# PPIG Peptidyl-prolyl cis-trans isomerase G, Homo sapiens (entries 1 to 250 of 752)

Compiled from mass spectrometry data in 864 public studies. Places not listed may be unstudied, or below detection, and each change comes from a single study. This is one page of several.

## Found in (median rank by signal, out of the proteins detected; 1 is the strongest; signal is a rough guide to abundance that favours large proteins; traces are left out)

placental villi	no. 240 of 3200 (1 study)
iPSC-derived retinal pigment epithelium	no. 440 of 7600 (1 study)
placental villi (Homo sapiens with Zika virus)	no. 290 of 3200 (1 study)
Ishikawa cells	no. 670 of 6800 (1 study)
NCI-H929 cells	no. 850 of 8500 (1 study)
embryoid bodies	no. 790 of 7200 (1 study)
JJN-3 cells	no. 900 of 8400 (1 study)
NALM-6 cells	no. 960 of 8100 (1 study)
KBM-7 cells	no. 1000 of 7500 (1 study)
hESC-derived organoids	no. 1000 of 7200 (1 study)
cardiac microtissue	no. 690 of 3300 (1 study)
HMC3 cells	no. 1100 of 8100 (2 studies, 1100 to 1200)
OV231 cells	no. 1100 of 7200 (1 study)
proximal tubular epithelial cells	no. 1000 of 6400 (1 study)
KM12L4a cells	no. 990 of 5600 (1 study)
iPSC-derived cardiomyocytes	no. 1100 of 6500 (3 studies, 690 to 2800)
iPSC-derived neural cells	no. 1200 of 8300 (1 study)
RPMI-8226 cells	no. 950 of 4900 (3 studies, 940 to 1500)
telencephalic organoids	no. 1100 of 5900 (1 study)
PEO1 cells	no. 1100 of 6300 (1 study)
BT-20 cells	no. 1300 of 8100 (1 study)
trophectoderm-like cells	no. 1300 of 8600 (1 study)
CD34+ hematopoietic stem/progenitor cells	no. 1200 of 7000 (1 study)
MRC-5 cells (Homo sapiens with Simian adenovirus Y25 with Severe acute respiratory syndrome coronavirus 2)	no. 1100 of 5900 (1 study)
RH36 cells	no. 940 of 4300 (1 study)
MRC-5 cells	no. 1200 of 5900 (1 study)
U1 cells (Homo sapiens with Human immunodeficiency virus 1)	no. 1200 of 6400 (1 study)
A2780 cells	no. 1300 of 7300 (3 studies, 1200 to 2100)
neurons	no. 1200 of 5800 (1 study)
neural progenitor cells	no. 1300 of 6500 (4 studies, 730 to 2700)
A673 cells	no. 1200 of 5900 (2 studies, 530 to 1900)
lymphoma cell lines	no. 1500 of 9100 (1 study)
LNCaP AI cells	no. 1300 of 6700 (1 study)
B cells	no. 1100 of 4900 (2 studies, 730 to 1500)
CHME3 cells	no. 1000 of 3800 (1 study)
iPSC-derived neuronal cells	no. 1400 of 7600 (1 study)
SNU-C5 cells (Homo sapiens with Escherichia coli)	no. 1600 of 9100 (1 study)
choroid plexus organoids	no. 1300 of 6300 (1 study)
gastric cancer cell lines	no. 1400 of 7500 (1 study)
iPSC-derived dopaminergic neurons	no. 1600 of 8800 (1 study)
SCaBER cells	no. 1200 of 5400 (1 study)
MCF7 and T47D cells	no. 1500 of 7400 (1 study)
pericytes (Homo sapiens with Severe acute respiratory syndrome coronavirus 2)	no. 1400 of 6500 (1 study)
acute myeloid leukemia cells	no. 1100 of 4300 (1 study)
stem cell-derived islets	no. 1200 of 4700 (1 study)
SNU-C5 cells	no. 1600 of 8000 (1 study)
KMS-34 cells	no. 1200 of 4700 (1 study)
pericytes (Homo sapiens with Human immunodeficiency virus 1 with Severe acute respiratory syndrome coronavirus 2)	no. 1400 of 6500 (1 study)
double-positive cells	no. 1400 of 5800 (1 study)
CD8+ T cells	no. 980 of 2900 (1 study)
IGROV1 cells	no. 1300 of 5200 (1 study)
HL-60 cells	no. 1400 of 5700 (3 studies, 770 to 2000)
A-498 cells	no. 1600 of 7400 (1 study)
Merkel cell carcinoma xenograft tumor (Homo sapiens with Mus musculus)	no. 1900 of 11000 (1 study)
KM12 cells	no. 1400 of 5500 (2 studies)
HepaRG cells	no. 880 of 2200 (1 study)
induced hepatocytes	no. 1400 of 5900 (1 study)
CD4+ T cells	no. 1600 of 7700 (3 studies, 1300 to 1700)
HT-1080 cells	no. 1700 of 8200 (3 studies, 1700 to 3200)
RD cells	no. 1700 of 7700 (2 studies, 1200 to 2100)
U937 cells	no. 1400 of 5400 (6 studies, 470 to 1600)
iPSC-derived midbrain progenitor cells	no. 1600 of 6700 (1 study)
CHLA-266 cells	no. 1000 of 2700 (1 study)
EBC-1 cells	no. 1600 of 7100 (1 study)
iPSC-derived astrocytes (Homo sapiens with JC polyomavirus)	no. 1700 of 7600 (1 study)
OCI cells	no. 1000 of 2900 (1 study)
HCT-15 cells	no. 1500 of 5900 (2 studies, 1400 to 1600)
neural stem cells	no. 1800 of 8400 (2 studies, 1600 to 2000)
Huh7 cells (Homo sapiens with Severe acute respiratory syndrome coronavirus 2)	no. 1500 of 5900 (2 studies, 1200 to 1900)
K562 cells	no. 1600 of 6100 (21 studies, middle half 1200 to 2000)
iPSC-derived microglia	no. 1700 of 6700 (2 studies, 1400 to 2000)
BT-549 cells	no. 1700 of 7000 (3 studies, 1700 to 2100)
1321N1 cells	no. 2100 of 11000 (1 study)
LP-1 cells	no. 1900 of 8100 (1 study)
A431 cells	no. 1800 of 8000 (2 studies, 1100 to 2600)
293T cells (Homo sapiens with Severe acute respiratory syndrome coronavirus 2)	no. 1800 of 7600 (1 study)
HLE-B3 cells	no. 1400 of 4600 (1 study)
iPSC-derived cardiac cells	no. 1700 of 6800 (1 study)
ME-1 cells	no. 1600 of 5800 (1 study)
Flp-In 293 cells	no. 1800 of 7700 (1 study)
THP-1 cells	no. 1600 of 5500 (14 studies, middle half 1400 to 1900)
MAST109 cells	no. 2000 of 8700 (1 study)
cerebral organoids	no. 1600 of 5700 (8 studies, middle half 1500 to 2100)
293T cells	no. 1900 of 7600 (1 study)
HMy2.C1R cells	no. 1900 of 7700 (1 study)
RKO cells	no. 1600 of 5600 (8 studies, middle half 1400 to 2100)
ovarian clear cell carcinoma cells	no. 1700 of 6100 (1 study)
QBI-293 cells	no. 1800 of 7000 (1 study)
H460 cells	no. 1500 of 4800 (2 studies, 980 to 2000)
OVCAR-3 cells	no. 2000 of 8700 (2 studies, 1400 to 2600)
pluripotent stem cells	no. 1600 of 5600 (1 study)
U-87 MG cells	no. 1900 of 7400 (3 studies, 1600 to 2900)
OPM-2 cells	no. 2000 of 8100 (1 study)
fibroblasts (Homo sapiens with Murine respirovirus)	no. 1900 of 7300 (1 study)
induced pluripotent stem cells	no. 1900 of 7700 (14 studies, middle half 1400 to 2200)
BeWo b30 cells	no. 1400 of 4000 (1 study)
glioma stem cells	no. 1800 of 7000 (3 studies, 1700 to 4100)
KCNR cells	no. 2100 of 8700 (1 study)
H9 embryonic stem cells	no. 1500 of 4600 (1 study)
low-grade serous ovarian cancer cells	no. 1300 of 3400 (1 study)
Mast97 cells	no. 2100 of 8700 (1 study)
HSMM-C3 cells	no. 1400 of 4100 (1 study)
HEL92.1.7 cells	no. 1700 of 5800 (1 study)
DAOY cells	no. 1700 of 5900 (2 studies, 1400 to 2000)
LS180 cells	no. 2400 of 11000 (1 study)
iPSC-derived endothelial cells	no. 1900 of 6700 (1 study)
HSC-6 cells	no. 1300 of 3200 (1 study)
AMO-1 cells	no. 1400 of 3900 (2 studies, 1100 to 1800)
MEG-01 cells	no. 2000 of 7300 (2 studies, 1300 to 2600)
VL-17A cells	no. 1800 of 6100 (1 study)
colon organoids	no. 2000 of 7500 (1 study)
embryonic stem cells	no. 1900 of 7100 (6 studies, 980 to 2600)
T2 cells	no. 1600 of 4700 (1 study)
medulloblastoma tumor	no. 2100 of 8300 (1 study)
MM.1S cells	no. 1700 of 5600 (8 studies, middle half 1500 to 2100)
SD-1 cells	no. 1800 of 5700 (1 study)
kidney organoids	no. 1400 of 3800 (2 studies, 1400 to 1500)
CD4+CCR6+ T cells	no. 1600 of 5000 (1 study)
LS174T cells	no. 1600 of 4700 (2 studies, 1300 to 1900)
SKM-1 cells	no. 1800 of 6000 (1 study)
MCF-7 cells	no. 1900 of 6400 (20 studies, middle half 1500 to 3000)
UT-7 cells	no. 1800 of 5900 (1 study)
MM6 cells	no. 1800 of 5900 (1 study)
medulloblastoma	no. 2100 of 7700 (2 studies)
retinal pigment epithelium	no. 2000 of 7100 (1 study)
Ramos cells	no. 1600 of 4500 (5 studies, 1400 to 2600)
SIG-M5 cells	no. 1800 of 5800 (1 study)
pericytes	no. 1900 of 6500 (1 study)
HEL cells	no. 1800 of 5500 (1 study)
HepG2 cells	no. 1900 of 6200 (19 studies, middle half 1300 to 2400)
imBMEP-A cells	no. 1400 of 3500 (1 study)
SU.86.86 cells	no. 2200 of 7900 (1 study)
intermediate monocytes	no. 1600 of 4100 (1 study)
H441 cells	no. 2100 of 7600 (3 studies, 960 to 2300)
1BR3-hTERT cells	no. 2100 of 7400 (1 study)
MelJuSo cells	no. 2000 of 6700 (1 study)
PLB-985 cells	no. 1900 of 5900 (1 study)
tumor	no. 2000 of 6200 (1 study)
pluripotent stem cell-derived neurons	no. 1600 of 4100 (1 study)
Kasumi-1 cells	no. 1800 of 5200 (2 studies, 1700 to 1900)
Jurkat cells	no. 2000 of 6300 (16 studies, middle half 1700 to 2300)
ES-2 cells	no. 1700 of 4800 (1 study)
pancreatic cancer cells	no. 2100 of 7000 (2 studies, 1400 to 2800)
LUHMES cells	no. 1700 of 4700 (2 studies, 1300 to 2200)
patient-derived glioblastoma cells	no. 1600 of 4100 (1 study)
RCC4 cells	no. 2000 of 6300 (1 study)
HAP1 cells	no. 2100 of 7100 (11 studies, middle half 1600 to 2800)
HEK293 Flp-In cells	no. 2300 of 8400 (1 study)
Flp-In T-REx 293 cells	no. 2300 of 8300 (1 study)
JHOC-5 cells	no. 2100 of 6900 (2 studies, 1700 to 2500)
NCI-H292 cells	no. 2000 of 6000 (1 study)
iPSC-derived neurons	no. 2100 of 6800 (6 studies, 1800 to 4500)
MIA PaCa-2 cells	no. 2000 of 6100 (8 studies, middle half 1500 to 2400)
NIH:OVCAR-3 cells	no. 1800 of 4900 (1 study)
OV81.2 cells	no. 2200 of 7200 (1 study)
naive T cells	no. 1900 of 5400 (1 study)
MOLM-13 cells	no. 2000 of 5800 (3 studies, 790 to 3400)
memory T cells	no. 1900 of 5500 (1 study)
H1299 cells	no. 2200 of 7300 (3 studies, 1300 to 2300)
SEM cells	no. 2300 of 8100 (1 study)
OCI-Ly1 cells	no. 2300 of 7900 (1 study)
HaCaT cells (Homo sapiens with Human alphaherpesvirus 1)	no. 2000 of 5800 (1 study)
low-grade serous ovarian carcinoma cell lines	no. 1900 of 5500 (1 study)
THP-1 cells (Homo sapiens with Semliki Forest virus)	no. 1800 of 4900 (1 study)
EOL-1 cells	no. 2000 of 5900 (1 study)
SH-SY5Y cells	no. 2300 of 7500 (12 studies, middle half 1700 to 2700)
Panc-1 cells	no. 2100 of 6600 (5 studies, 1500 to 3200)
GSC456 glioblastoma stem cells	no. 2200 of 7000 (1 study)
HCT116 cells	no. 2000 of 6000 (23 studies, middle half 1800 to 2600)
KURAMOCHI cells	no. 1900 of 5100 (1 study)
Hep3B2.1-7 cells	no. 2100 of 6600 (1 study)
KG-1a cells	no. 2000 of 6000 (1 study)
ML-2 cells	no. 2000 of 5800 (1 study)
SET-2 cells	no. 2100 of 5900 (1 study)
induced neurons	no. 2200 of 6700 (4 studies, 800 to 3700)
coronary artery smooth muscle cells	no. 1700 of 4000 (1 study)
RS4;11 cells	no. 2100 of 5800 (1 study)
prostate cancer organoids	no. 2300 of 7100 (1 study)
NB4 cells	no. 1900 of 4900 (2 studies, 1700 to 2100)
T47D cells	no. 2000 of 5600 (5 studies, 1800 to 3900)
chronic lymphocytic leukemia cells	no. 1700 of 4000 (2 studies, 1700 to 1800)
SeAx cells	no. 1600 of 3500 (1 study)
foreskin fibroblasts	no. 2300 of 7200 (1 study)
iPSC-derived astrocytes	no. 2200 of 6800 (4 studies, 2000 to 3400)
CaOV3 cells	no. 1900 of 5000 (1 study)
AGS cells	no. 2000 of 5300 (3 studies, 2000 to 2100)
OCI-AML2 cells	no. 1800 of 4400 (2 studies, 1200 to 2400)
HaCaT cells	no. 2300 of 7100 (4 studies, 2000 to 2800)
SCC-25 cells	no. 1600 of 3300 (1 study)
HEK293T cells	no. 2100 of 5700 (37 studies, middle half 1400 to 2400)
mesenchymal stem cells	no. 2300 of 6900 (2 studies, 1900 to 2700)
LS1034 cells	no. 2400 of 7900 (1 study)
Mono-Mac-6 cells	no. 2100 of 6000 (1 study)
A549 cells (Homo sapiens with Severe acute respiratory syndrome coronavirus 2)	no. 2100 of 6000 (2 studies, 1500 to 2800)
monocyte-derived macrophages	no. 2100 of 5700 (4 studies, 1500 to 3100)
PL-21 cells	no. 2100 of 5700 (1 study)
HEK293 cells	no. 2300 of 6700 (38 studies, middle half 1900 to 2600)
KG-1 cells	no. 2200 of 6000 (1 study)
OVSAHO cells	no. 2000 of 5000 (1 study)
peripheral blood AML blasts	no. 2100 of 5500 (1 study)
MV4-11 cells	no. 2200 of 6300 (6 studies, 1800 to 2800)
KYSE-270 cells	no. 2600 of 8300 (1 study)
Caco-2 cells (Homo sapiens with Severe acute respiratory syndrome coronavirus 2)	no. 2000 of 5100 (4 studies, 1100 to 2400)
endothelial colony forming cells	no. 2600 of 8300 (1 study)
ACH-3P cells	no. 1400 of 2600 (1 study)
colorectal cancer organoids	no. 2200 of 6200 (3 studies, 2000 to 2500)
MOLT-4 cells	no. 2100 of 5600 (2 studies, 1900 to 2400)
SK-MEL-28 cells	no. 2400 of 7000 (2 studies, 1900 to 2800)
MD55A3 cells	no. 2500 of 7700 (1 study)
SW620 cells	no. 2300 of 6700 (4 studies, 1900 to 3200)
mammary xenograft tumor (Homo sapiens with Mus musculus)	no. 2600 of 8100 (1 study)
testis	no. 2200 of 5700 (1 study)
SK-MEL-147 cells	no. 2500 of 8000 (1 study)
BT-474 cells	no. 2200 of 5800 (4 studies, 1500 to 3100)
KM12C cells	no. 2400 of 6800 (1 study)
pancreatic islets	no. 2400 of 6900 (1 study)
astrocytes (Homo sapiens with Human immunodeficiency virus 1 with Severe acute respiratory syndrome coronavirus 2)	no. 2100 of 5600 (1 study)
HUVEC-CS cells	no. 2200 of 5900 (1 study)
Huh7 cells	no. 2500 of 7300 (10 studies, middle half 1900 to 2700)
LOUCY cells	no. 1800 of 3600 (1 study)
Calu-3 cells (Homo sapiens with Severe acute respiratory syndrome coronavirus 2)	no. 2500 of 7400 (3 studies, 2100 to 4100)
colon cancer cells	no. 2300 of 6100 (1 study)
SW480 cells	no. 2400 of 6900 (7 studies, 1500 to 3700)
Calu-3 cells	no. 2500 of 7400 (2 studies, 2300 to 2700)
HT-29 cells	no. 2500 of 7100 (6 studies, 1300 to 4300)
MFM223 and MDA-MB-231 cells	no. 2400 of 6900 (1 study)
HK-2 cells (Homo sapiens with Severe acute respiratory syndrome coronavirus 2)	no. 1900 of 4300 (1 study)
HK-2 cells	no. 2000 of 4600 (2 studies, 1700 to 2200)
NCI-H1568 cells	no. 2500 of 7200 (1 study)
OVCAR-8 cells	no. 2300 of 6300 (2 studies, 2300 to 2400)
kidney tubular epithelial cells	no. 2800 of 9200 (1 study)
cervical squamous cell carcinoma cells	no. 2300 of 6300 (1 study)
fibroblasts (Homo sapiens with Human betaherpesvirus 5)	no. 2400 of 6900 (1 study)
hTERT RPE-1 cells	no. 2600 of 7800 (2 studies, 2200 to 3100)
prostate cancer cells	no. 2700 of 8400 (2 studies, 2600 to 2900)
T-ALL cells	no. 1400 of 2100 (1 study)
KM12SM cells	no. 2400 of 6700 (1 study)
TEX cells	no. 2400 of 6800 (1 study)
NB1 cells	no. 2700 of 8300 (2 studies, 2000 to 3500)
CCRF-CEM cells	no. 1800 of 3600 (1 study)
PSN1 cells	no. 2800 of 8900 (1 study)
HFFF2 cells (Homo sapiens with Human betaherpesvirus 5)	no. 2500 of 6800 (1 study)
fibroblasts (Homo sapiens with human cytomegalovirus)	no. 2400 of 6600 (1 study)
DKFZ-BT40 cells	no. 2300 of 5600 (1 study)
colorectal tumor	no. 2700 of 8000 (2 studies)
2102Ep cells	no. 1700 of 3200 (1 study)
KARPAS-45 cells	no. 1700 of 3400 (1 study)
ARPE-19 cells	no. 2400 of 6600 (2 studies, 1800 to 3100)
LGG275 astrocytoma cells	no. 2200 of 5300 (1 study)
diffuse intrinsic pontine glioma cells	no. 1500 of 2600 (1 study)